Title: KIN1 Serine/threonine protein kinase KIN1 in Saccharomyces cerevisiae

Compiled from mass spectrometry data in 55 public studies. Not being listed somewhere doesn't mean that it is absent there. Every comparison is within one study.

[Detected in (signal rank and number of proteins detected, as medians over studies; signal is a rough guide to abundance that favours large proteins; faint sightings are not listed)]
  cultured cells — no. 1700 of 3600 (46 studies, middle half 1300 to 2100)
  colonies — no. 1500 of 2500 (1 study)
  meiotic cells — no. 1600 of 2600 (1 study)

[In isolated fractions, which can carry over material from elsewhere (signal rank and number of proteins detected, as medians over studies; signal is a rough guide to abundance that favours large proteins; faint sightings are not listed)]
  cultured cells, ER membranes, Rtn1 immunoisolation — no. 520 of 2300 (1 study)
  cultured cells, ER membranes, Elo3 immunoisolation — no. 580 of 2100 (1 study)
  cultured cells, crude membranes — no. 760 of 3500 (1 study)

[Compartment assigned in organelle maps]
  cytosol — yeast cells

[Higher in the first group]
  tunicamycin (4 h) vs untreated — wild-type Saccharomyces cerevisiae cells grown in SCD medium — 2.6-fold (n=4)
  rpn4 deletion vs wild type, both untreated — wild-type Saccharomyces cerevisiae cells grown in SCD medium — 1.7-fold (n=4)
  tunicamycin (4 h) vs untreated, in rpn4 deletion cells — wild-type Saccharomyces cerevisiae cells grown in SCD medium — 1.5-fold (n=4)
  nitrogen limitation (C/N 50) vs carbon limitation — Saccharomyces cerevisiae chemostat cultures at dilution rate 0.2 per hour — 1.4-fold (n=2)
  8 mM DTT (2 h) vs untreated — whole-cell homogenate of Saccharomyces cerevisiae (strain SSY122) cells grown in SCD medium — 2-fold (n=3)
  2 ug/ml tunicamycin (3 h) vs untreated — whole-cell homogenate of Saccharomyces cerevisiae (strain SSY122) cells grown in SCD medium — 2.1-fold (n=3)
  ethanol vs glucose as carbon source, wild type — Saccharomyces cerevisiae cells — 3-fold (n=4)

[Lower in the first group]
  heat stress 37 °C for 30 min vs 25 °C, both with bortezomib — Saccharomyces cerevisiae cells in culture, treated with bortezomib — 3.3-fold (n=3)
  Zeocin vs untreated, in arp8 deletion cells — whole-cell extract of alpha-factor G1-arrested Saccharomyces cerevisiae cells — 1.4-fold (n=3)

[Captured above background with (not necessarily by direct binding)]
  His-Hsc82 pull-down vs untagged strain pull-down — cobalt-affinity pull-downs from UV-irradiated Saccharomyces cerevisiae W303 cells — 2.7-fold (n=3)

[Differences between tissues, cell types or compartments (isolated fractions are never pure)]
  Elo3-isolated ER membranes vs whole cell lysate — Saccharomyces cerevisiae cells expressing Elo3 bait grown in SCD complete medium — 1.7-fold higher (n=3)
  Rtn1-isolated ER membranes vs whole cell lysate — Saccharomyces cerevisiae cells expressing Rtn1 bait grown in SCD complete medium — 1.9-fold higher (n=3)

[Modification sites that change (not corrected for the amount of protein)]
  S23 phosphorylation (P13185): rapamycin for 1 h vs untreated, in npr1 deletion cells — Saccharomyces cerevisiae cells grown in synthetic dextrose complete medium — 1.7-fold higher (n=3)
  S23 phosphorylation (P13185): starvation vs exponential growth — Saccharomyces cerevisiae BY4741 cells — 13-fold higher (n=2)
  S25 phosphorylation (P13185): nitrogen starvation vs exponential growth, wild type — Saccharomyces cerevisiae wild-type cells grown in synthetic dextrose complete medium — 1.7-fold higher (n=6)
  S27 phosphorylation (P13185): starvation vs exponential growth — Saccharomyces cerevisiae BY4741 cells — 11-fold higher (n=2)
  S521 phosphorylation (P13185): starvation vs exponential growth — Saccharomyces cerevisiae BY4741 cells — 12-fold higher (n=2)
  S534 phosphorylation (P13185): rim15 deletion vs wild type, both treated with rapamycin for 1 h — Saccharomyces cerevisiae cells grown in synthetic dextrose complete medium — 2-fold higher (n=3)
  S534 phosphorylation (P13185): heat shock vs exponential growth, both untreated — Saccharomyces cerevisiae cells grown in SD medium — quantified only in heat shock untreated (n=3)
  S561 phosphorylation (P13185): 8 days of starvation vs exponential growth, both untreated — Saccharomyces cerevisiae cells grown in SD medium — quantified only in day 8 untreated (n=3)
  S593 phosphorylation (P13185): 8 days of starvation vs exponential growth, both untreated — Saccharomyces cerevisiae cells grown in SD medium — 5.8-fold lower (n=3)
  S593 phosphorylation (P13185): starvation vs exponential growth — Saccharomyces cerevisiae BY4741 cells — 2.2-fold lower (n=2)
  S612 phosphorylation (P13185): 8 days of starvation vs exponential growth, both untreated — Saccharomyces cerevisiae cells grown in SD medium — 3.3-fold lower (n=3)
  S660 phosphorylation (P13185): 8 days of starvation vs exponential growth, both untreated — Saccharomyces cerevisiae cells grown in SD medium — 3.1-fold higher (n=3)
  S660 phosphorylation (P13185): heat shock vs exponential growth, both untreated — Saccharomyces cerevisiae cells grown in SD medium — 2-fold higher (n=3)
  S660 phosphorylation (P13185): starvation vs exponential growth — Saccharomyces cerevisiae BY4741 cells — 11-fold higher (n=2)
  S663 phosphorylation (P13185): 8 days of starvation vs exponential growth, both untreated — Saccharomyces cerevisiae cells grown in SD medium — 2.5-fold higher (n=3)
  S663 phosphorylation (P13185): heat shock vs exponential growth, both untreated — Saccharomyces cerevisiae cells grown in SD medium — 2.1-fold higher (n=3)
  S663 phosphorylation (P13185): starvation vs exponential growth — Saccharomyces cerevisiae BY4741 cells — 12-fold higher (n=2)
  S677 phosphorylation (P13185): starvation vs exponential growth — Saccharomyces cerevisiae BY4741 cells — 9.7-fold lower (n=2)
  S764 phosphorylation (P13185): 8 days of starvation vs exponential growth, both untreated — Saccharomyces cerevisiae cells grown in SD medium — 1.7-fold lower (n=3)
  S764 phosphorylation (P13185): heat shock vs exponential growth, both untreated — Saccharomyces cerevisiae cells grown in SD medium — 2.1-fold lower (n=3)
  S764 phosphorylation (P13185): starvation vs exponential growth — Saccharomyces cerevisiae BY4741 cells — 2.4-fold higher (n=2)
  S846 and/or S849 phosphorylation (P13185): nitrogen starvation vs exponential growth, wild type — Saccharomyces cerevisiae wild-type cells grown in synthetic dextrose complete medium — 2.1-fold lower (n=6)
  S937 phosphorylation (P13185): starvation vs exponential growth — Saccharomyces cerevisiae BY4741 cells — 62-fold higher (n=2)
  S951 phosphorylation (P13185): starvation vs exponential growth — Saccharomyces cerevisiae BY4741 cells — 7-fold higher (n=2)
  S966 phosphorylation (P13185): starvation vs exponential growth — Saccharomyces cerevisiae BY4741 cells — 1.8-fold higher (n=2)
  S973 phosphorylation (P13185): rim15 deletion vs wild type, both treated with rapamycin for 1 h — Saccharomyces cerevisiae cells grown in synthetic dextrose complete medium — 2.3-fold lower (n=3)
  S973 phosphorylation (P13185): PKA inhibitor vs untreated, in exponential growth — Saccharomyces cerevisiae cells grown in SD medium — 3.9-fold lower (n=3)
  S973 phosphorylation (P13185): 8 days of starvation vs exponential growth, both untreated — Saccharomyces cerevisiae cells grown in SD medium — 4.8-fold lower (n=3)
  S973 phosphorylation (P13185): heat shock vs exponential growth, both untreated — Saccharomyces cerevisiae cells grown in SD medium — 9.6-fold lower (n=3)
  S973 phosphorylation (P13185): starvation vs exponential growth — Saccharomyces cerevisiae BY4741 cells — quantified only in Exponential (n=2)
  S979 phosphorylation (P13185): 8 days of starvation vs exponential growth, both untreated — Saccharomyces cerevisiae cells grown in SD medium — 2.7-fold lower (n=3)
  T55 phosphorylation (P13185): 8 days of starvation vs exponential growth, both untreated — Saccharomyces cerevisiae cells grown in SD medium — quantified only in day 8 untreated (n=3)
  T565 phosphorylation (P13185): rim15 deletion vs wild type, both treated with rapamycin for 1 h — Saccharomyces cerevisiae cells grown in synthetic dextrose complete medium — 2.5-fold lower (n=3)
  T565 phosphorylation (P13185): nitrogen starvation vs exponential growth, wild type — Saccharomyces cerevisiae wild-type cells grown in synthetic dextrose complete medium — 5-fold lower (n=6)
  T614 phosphorylation (P13185): nitrogen starvation vs exponential growth, wild type — Saccharomyces cerevisiae wild-type cells grown in synthetic dextrose complete medium — 1.8-fold lower (n=6)
  T948 phosphorylation (P13185): starvation vs exponential growth — Saccharomyces cerevisiae BY4741 cells — 5.2-fold higher (n=2)